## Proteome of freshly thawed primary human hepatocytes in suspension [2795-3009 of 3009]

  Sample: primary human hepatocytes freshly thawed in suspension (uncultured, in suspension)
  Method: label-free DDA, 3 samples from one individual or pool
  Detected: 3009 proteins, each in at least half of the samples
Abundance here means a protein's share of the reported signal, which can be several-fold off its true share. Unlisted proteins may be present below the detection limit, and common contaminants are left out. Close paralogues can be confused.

| rank | gene | description | amount (ppm) |
| --- | --- | --- | --- |
| 2795 | PTBP3 | Polypyrimidine tract-binding protein 3 | 11 |
| 2796 | STX18 | Syntaxin-18 | 11 |
| 2797 | HIP1R | Huntingtin-interacting protein 1-related protein | 11 |
| 2798 | ARHGEF1 | Rho guanine nucleotide exchange factor 1 | 11 |
| 2799 | CUL2 | Cullin-2 | 11 |
| 2800 | YKT6 | Synaptobrevin homolog YKT6 | 10 |
| 2801 | TRNT1 | CCA tRNA nucleotidyltransferase 1, mitochondrial | 10 |
| 2802 | SMPDL3A | Cyclic GMP-AMP phosphodiesterase SMPDL3A | 10 |
| 2803 | RAB13 | Ras-related protein Rab-13 | 10 |
| 2804 | MYO7A | Unconventional myosin-VIIa | 10 |
| 2805 | PISD | Phosphatidylserine decarboxylase proenzyme, mitochondrial | 10 |
| 2806 | WASHC4 | WASH complex subunit 4 | 10 |
| 2807 | TIMM23/TIMM23B | Mitochondrial import inner membrane translocase subunit Tim23 | 10 |
| 2808 | AARS2 | Alanine--tRNA ligase, mitochondrial | 10 |
| 2809 | ARAF | Serine/threonine-protein kinase A-Raf | 10 |
| 2810 | LRRFIP2 | Leucine-rich repeat flightless-interacting protein 2 | 10 |
| 2811 | CHMP2A | Charged multivesicular body protein 2a | 10 |
| 2812 | LIMA1 | LIM domain and actin-binding protein 1 | 10 |
| 2813 | C8G | Complement component C8 gamma chain | 10 |
| 2814 | PEX1 | Peroxisomal ATPase PEX1 | 10 |
| 2815 | ELMO1 | Engulfment and cell motility protein 1 | 10 |
| 2816 | PLD3 | 5'-3' exonuclease PLD3 | 10 |
| 2817 | PPP2R5A | Serine/threonine-protein phosphatase 2A 56 kDa regulatory subunit alpha isoform | 10 |
| 2818 | TRA2A | Transformer-2 protein homolog alpha | 10 |
| 2819 | MIOS | GATOR2 complex protein MIOS | 10 |
| 2820 | ICAM1 | Intercellular adhesion molecule 1 | 10 |
| 2821 | PANK4 | 4'-phosphopantetheine phosphatase | 10 |
| 2822 | IDH3G | Isocitrate dehydrogenase [NAD] subunit gamma, mitochondrial | 10 |
| 2823 | SRXN1 | Sulfiredoxin-1 | 9.9 |
| 2824 | NUP160 | Nuclear pore complex protein Nup160 | 9.9 |
| 2825 | LARP7 | La-related protein 7 | 9.9 |
| 2826 | ATP6AP1 | V-type proton ATPase subunit S1 | 9.9 |
| 2827 | PEA15 | Astrocytic phosphoprotein PEA-15 | 9.8 |
| 2828 | PALS2 | Protein PALS2 | 9.8 |
| 2829 | COG4 | Conserved oligomeric Golgi complex subunit 4 | 9.8 |
| 2830 | GLYR1 | Cytokine-like nuclear factor N-PAC | 9.7 |
| 2831 | NUP85 | Nuclear pore complex protein Nup85 | 9.7 |
| 2832 | BOK | Bcl-2-related ovarian killer protein | 9.7 |
| 2833 | CRADD | Death domain-containing protein CRADD | 9.7 |
| 2834 | TUBG1/TUBG2 | Tubulin gamma-1 chain | 9.7 |
| 2835 | TCEA1 | Transcription elongation factor A protein 1 | 9.7 |
| 2836 | XPNPEP2 | Xaa-Pro aminopeptidase 2 | 9.6 |
| 2837 | SRSF11 | Serine/arginine-rich splicing factor 11 | 9.6 |
| 2838 | ARSD | Arylsulfatase D | 9.6 |
| 2839 | MYD88 | Myeloid differentiation primary response protein MyD88 | 9.5 |
| 2840 | RNF170 | E3 ubiquitin-protein ligase RNF170 | 9.5 |
| 2841 | SF3B6 | Splicing factor 3B subunit 6 | 9.5 |
| 2842 | S100A11 | Protein S100-A11 | 9.4 |
| 2843 | CCDC93 | Coiled-coil domain-containing protein 93 | 9.4 |
| 2844 | QTRT1 | Queuine tRNA-ribosyltransferase catalytic subunit 1 | 9.4 |
| 2845 | NDUFAF6 | NADH dehydrogenase (ubiquinone) complex I, assembly factor 6 | 9.4 |
| 2846 | ARHGEF40 | Rho guanine nucleotide exchange factor 40 | 9.3 |
| 2847 | SCYL2 | SCY1-like protein 2 | 9.3 |
| 2848 | SMAD4 | Mothers against decapentaplegic homolog 4 | 9.3 |
| 2849 | OCLN | Occludin | 9.2 |
| 2850 | NIBAN2 | Protein Niban 2 | 9.2 |
| 2851 | ARIH1 | E3 ubiquitin-protein ligase ARIH1 | 9.2 |
| 2852 | HMGN5 | High mobility group nucleosome-binding domain-containing protein 5 | 9.2 |
| 2853 | IGFALS | Insulin-like growth factor-binding protein complex acid labile subunit | 9.2 |
| 2854 | SLK | STE20-like serine/threonine-protein kinase | 9.1 |
| 2855 | FARS2 | Phenylalanine--tRNA ligase, mitochondrial | 9 |
| 2856 | NUP50 | Nuclear pore complex protein Nup50 | 9 |
| 2857 | ENDOG | Endonuclease G, mitochondrial | 9 |
| 2858 | CNOT1 | CCR4-NOT transcription complex subunit 1 | 9 |
| 2859 | UBE3A | Ubiquitin-protein ligase E3A | 9 |
| 2860 | RHEB | GTP-binding protein Rheb | 9 |
| 2861 | ADD1 | Alpha-adducin | 9 |
| 2862 | SAMHD1 | Deoxynucleoside triphosphate triphosphohydrolase SAMHD1 | 9 |
| 2863 | TSG101 | Tumor susceptibility gene 101 protein | 8.9 |
| 2864 | ABHD12 | Lysophosphatidylserine lipase ABHD12 | 8.9 |
| 2865 | SLC66A2 | Solute carrier family 66 member 2 | 8.9 |
| 2866 | WDR18 | WD repeat-containing protein 18 | 8.9 |
| 2867 | SAA4 | Serum amyloid A-4 protein | 8.8 |
| 2868 | AASDHPPT | L-aminoadipate-semialdehyde dehydrogenase-phosphopantetheinyl transferase | 8.7 |
| 2869 | ORMDL2 | ORM1-like protein 2 | 8.7 |
| 2870 | DTNA | Dystrobrevin alpha | 8.7 |
| 2871 | ATXN2 | Ataxin-2 | 8.7 |
| 2872 | MMP24OS | Protein MMP24OS | 8.6 |
| 2873 | SNW1 | SNW domain-containing protein 1 | 8.6 |
| 2874 | STAG2 | Cohesin subunit SA-2 | 8.6 |
| 2875 | CKMT1A | Creatine kinase U-type, mitochondrial | 8.6 |
| 2876 | POLR2H | DNA-directed RNA polymerases I, II, and III subunit RPABC3 | 8.5 |
| 2877 | TATDN1 | Deoxyribonuclease TATDN1 | 8.5 |
| 2878 | PELP1 | Proline-, glutamic acid- and leucine-rich protein 1 | 8.4 |
| 2879 | APOA5 | Apolipoprotein A-V | 8.3 |
| 2880 | PLRG1 | Pleiotropic regulator 1 | 8.3 |
| 2881 | NUDCD1 | NudC domain-containing protein 1 | 8.3 |
| 2882 | FXR2 | RNA-binding protein FXR2 | 8.2 |
| 2883 | PI4K2A | Phosphatidylinositol 4-kinase type 2-alpha | 8.2 |
| 2884 | RABGGTB | Geranylgeranyl transferase type-2 subunit beta | 8.2 |
| 2885 | DNTTIP2 | Deoxynucleotidyltransferase terminal-interacting protein 2 | 8.2 |
| 2886 | OSBPL11 | Oxysterol-binding protein-related protein 11 | 8.1 |
| 2887 | ZNF326 | DBIRD complex subunit ZNF326 | 8.1 |
| 2888 | GSTM3 | Glutathione S-transferase Mu 3 | 8 |
| 2889 | NUP133 | Nuclear pore complex protein Nup133 | 8 |
| 2890 | SORL1 | Sortilin-related receptor | 8 |
| 2891 | SH3BGRL3 | SH3 domain-binding glutamic acid-rich-like protein 3 | 8 |
| 2892 | PPP2R5D | Serine/threonine-protein phosphatase 2A 56 kDa regulatory subunit delta isoform | 8 |
| 2893 | TDO2 | Tryptophan 2,3-dioxygenase | 7.9 |
| 2894 | TEX10 | Testis-expressed protein 10 | 7.9 |
| 2895 | EXOSC4 | Exosome complex component RRP41 | 7.9 |
| 2896 | THOC2 | THO complex subunit 2 | 7.8 |
| 2897 | SLC35B2 | Adenosine 3'-phospho 5'-phosphosulfate transporter 1 | 7.8 |
| 2898 | SDCBP | Syntenin-1 | 7.8 |
| 2899 | LIPC | Hepatic triacylglycerol lipase | 7.8 |
| 2900 | VPS4A | Vacuolar protein sorting-associated protein 4A | 7.8 |
| 2901 | RIC8A | Chaperone Ric-8A | 7.7 |
| 2902 | NUP107 | Nuclear pore complex protein Nup107 | 7.7 |
| 2903 | MST1 | Hepatocyte growth factor-like protein | 7.6 |
| 2904 | MBOAT7 | Membrane-bound acylglycerophosphatidylinositol O-acyltransferase MBOAT7 | 7.6 |
| 2905 | PDCD11 | Protein RRP5 homolog | 7.5 |
| 2906 | MRRF | Ribosome-recycling factor, mitochondrial | 7.5 |
| 2907 | PLBD2 | Putative phospholipase B-like 2 | 7.3 |
| 2908 | GCA | Grancalcin | 7.3 |
| 2909 | GLMP | Glycosylated lysosomal membrane protein | 7.3 |
| 2910 | LYAR | Cell growth-regulating nucleolar protein | 7.3 |
| 2911 | RRP12 | RRP12-like protein | 7.3 |
| 2912 | EXOC4 | Exocyst complex component 4 | 7.3 |
| 2913 | OXR1 | Oxidation resistance protein 1 | 7.2 |
| 2914 | NEK6/NEK7 | Serine/threonine-protein kinase Nek6 | 7.2 |
| 2915 | AQR | RNA helicase aquarius | 7.1 |
| 2916 | UBE2G1 | Ubiquitin-conjugating enzyme E2 G1 | 7.1 |
| 2917 | MYORG | Myogenesis-regulating glycosidase | 7.1 |
| 2918 | RAI14 | Ankycorbin | 7 |
| 2919 | TEX264 | Testis-expressed protein 264 | 7 |
| 2920 | ABCG8 | ATP-binding cassette sub-family G member 8 | 7 |
| 2921 | PPFIBP2 | Liprin-beta-2 | 7 |
| 2922 | PARP12 | Protein mono-ADP-ribosyltransferase PARP12 | 7 |
| 2923 | GPT2 | Alanine aminotransferase 2 | 7 |
| 2924 | EMC3 | ER membrane protein complex subunit 3 | 6.9 |
| 2925 | JPT2 | Jupiter microtubule associated homolog 2 | 6.9 |
| 2926 | LPIN2 | Phosphatidate phosphatase LPIN2 | 6.9 |
| 2927 | HABP2 | Factor VII-activating protease | 6.9 |
| 2928 | ANO6 | Anoctamin-6 | 6.9 |
| 2929 | FAM83H | Protein FAM83H | 6.9 |
| 2930 | COLGALT1 | Procollagen galactosyltransferase 1 | 6.9 |
| 2931 | PTPN6 | Tyrosine-protein phosphatase non-receptor type 6 | 6.9 |
| 2932 | NUB1 | NEDD8 ultimate buster 1 | 6.8 |
| 2933 | MSI2 | RNA-binding protein Musashi homolog 2 | 6.8 |
| 2934 | PPME1 | Protein phosphatase methylesterase 1 | 6.8 |
| 2935 | FAM234A | Protein FAM234A | 6.8 |
| 2936 | DDX60 | Probable ATP-dependent RNA helicase DDX60 | 6.8 |
| 2937 | PARP14 | Protein mono-ADP-ribosyltransferase PARP14 | 6.7 |
| 2938 | IFIT2 | Interferon-induced protein with tetratricopeptide repeats 2 | 6.7 |
| 2939 | MBLAC2 | Acyl-coenzyme A thioesterase MBLAC2 | 6.7 |
| 2940 | TMBIM1 | Protein lifeguard 3 | 6.7 |
| 2941 | KIAA0319L | Dyslexia-associated protein KIAA0319-like protein | 6.6 |
| 2942 | GAPVD1 | GTPase-activating protein and VPS9 domain-containing protein 1 | 6.6 |
| 2943 | INSR | Insulin receptor | 6.6 |
| 2944 | SETD7 | Histone-lysine N-methyltransferase SETD7 | 6.5 |
| 2945 | CHTOP | Chromatin target of PRMT1 protein | 6.5 |
| 2946 | TES | Testin | 6.5 |
| 2947 | GXYLT1 | Glucoside xylosyltransferase 1 | 6.5 |
| 2948 | NAA15 | N-alpha-acetyltransferase 15, NatA auxiliary subunit | 6.4 |
| 2949 | POLR2A | DNA-directed RNA polymerase II subunit RPB1 | 6.3 |
| 2950 | HIKESHI | Protein Hikeshi | 6.2 |
| 2951 | P4HA1 | Prolyl 4-hydroxylase subunit alpha-1 | 6.1 |
| 2952 | GRIPAP1 | GRIP1-associated protein 1 | 6.1 |
| 2953 | COMMD10 | COMM domain-containing protein 10 | 6 |
| 2954 | XPOT | Exportin-T | 5.9 |
| 2955 | EHD4 | EH domain-containing protein 4 | 5.9 |
| 2956 | SYNPO | Synaptopodin | 5.9 |
| 2957 | RAB8B | Ras-related protein Rab-8B | 5.9 |
| 2958 | ARHGEF7 | Rho guanine nucleotide exchange factor 7 | 5.8 |
| 2959 | NRBP1 | Nuclear receptor-binding protein | 5.8 |
| 2960 | NSUN6 | tRNA (cytosine(72)-C(5))-methyltransferase NSUN6 | 5.7 |
| 2961 | RRP8 | Ribosomal RNA-processing protein 8 | 5.5 |
| 2962 | ANKRD28 | Serine/threonine-protein phosphatase 6 regulatory ankyrin repeat subunit A | 5.4 |
| 2963 | NOMO1 | BOS complex subunit NOMO1 | 5.3 |
| 2964 | URM1 | Ubiquitin-related modifier 1 | 5.3 |
| 2965 | FTSJ3 | pre-rRNA 2'-O-ribose RNA methyltransferase FTSJ3 | 5.3 |
| 2966 | MTFP1 | Mitochondrial fission process protein 1 | 5.2 |
| 2967 | NUP214 | Nuclear pore complex protein Nup214 | 4.9 |
| 2968 | COL1A2 | Collagen alpha-2(I) chain | 4.9 |
| 2969 | NFKB2 | Nuclear factor NF-kappa-B p100 subunit | 4.9 |
| 2970 | MAP4K4/TNIK/MINK1 | Mitogen-activated protein kinase kinase kinase kinase 4 | 4.8 |
| 2971 | SERINC1 | Serine incorporator 1 | 4.8 |
| 2972 | SNX17 | Sorting nexin-17 | 4.7 |
| 2973 | CAPN2 | Calpain-2 catalytic subunit | 4.7 |
| 2974 | PLOD2 | Procollagen-lysine,2-oxoglutarate 5-dioxygenase 2 | 4.6 |
| 2975 | GOLGA5 | Golgin subfamily A member 5 | 4.6 |
| 2976 | NEU1 | Sialidase-1 | 4.6 |
| 2977 | ITGB3 | Integrin beta-3 | 4.5 |
| 2978 | GLT8D1 | Glycosyltransferase 8 domain-containing protein 1 | 4.5 |
| 2979 | TCIRG1 | V-type proton ATPase 116 kDa subunit a 3 | 4.5 |
| 2980 | TNS2 | Tensin-2 | 4.4 |
| 2981 | ITGB5 | Integrin beta-5 | 4.4 |
| 2982 | CNNM3 | Metal transporter CNNM3 | 4.4 |
| 2983 | EIPR1 | EARP and GARP complex-interacting protein 1 | 4.4 |
| 2984 | ITGAV | Integrin alpha-V | 4.3 |
| 2985 | RALGAPA2 | Ral GTPase-activating protein subunit alpha-2 | 4.2 |
| 2986 | PNKP | Bifunctional polynucleotide phosphatase/kinase | 4.2 |
| 2987 | CAMSAP3 | Calmodulin-regulated spectrin-associated protein 3 | 4.1 |
| 2988 | APOA4 | Apolipoprotein A-IV | 4 |
| 2989 | GNA13 | Guanine nucleotide-binding protein subunit alpha-13 | 3.9 |
| 2990 | PPP1R12C | Protein phosphatase 1 regulatory subunit 12C | 3.7 |
| 2991 | CHP1 | Calcineurin B homologous protein 1 | 3.6 |
| 2992 | EGLN1 | Egl nine homolog 1 | 3.6 |
| 2993 | NIFK | MKI67 FHA domain-interacting nucleolar phosphoprotein | 3.5 |
| 2994 | NUP37 | Nucleoporin Nup37 | 3.4 |
| 2995 | REPS2 | RalBP1-associated Eps domain-containing protein 2 | 3.2 |
| 2996 | CHST13 | Carbohydrate sulfotransferase 13 | 3.2 |
| 2997 | LGALS3 | Galectin-3 | 3.1 |
| 2998 | LTN1 | E3 ubiquitin-protein ligase listerin | 3.1 |
| 2999 | SLC27A4 | Long-chain fatty acid transport protein 4 | 3 |
| 3000 | PPFIA1 | Liprin-alpha-1 | 2.8 |
| 3001 | COX8A | Cytochrome c oxidase subunit 8A, mitochondrial | 2.8 |
| 3002 | S100A14 | Protein S100-A14 | 2.7 |
| 3003 | ZC3H11A/ZC3H11C/ZC3H11B | Zinc finger CCCH domain-containing protein 11A | 2.7 |
| 3004 | LAMA5 | Laminin subunit alpha-5 | 2.5 |
| 3005 | IQGAP1 | Ras GTPase-activating-like protein IQGAP1 | 2.4 |
| 3006 | SGSH | N-sulphoglucosamine sulphohydrolase | 2.1 |
| 3007 | FLNA | Filamin-A | 1.9 |
| 3008 | ARFIP2 | Arfaptin-2 | 1.3 |
| 3009 | PARD3 | Partitioning defective 3 homolog | 1.3 |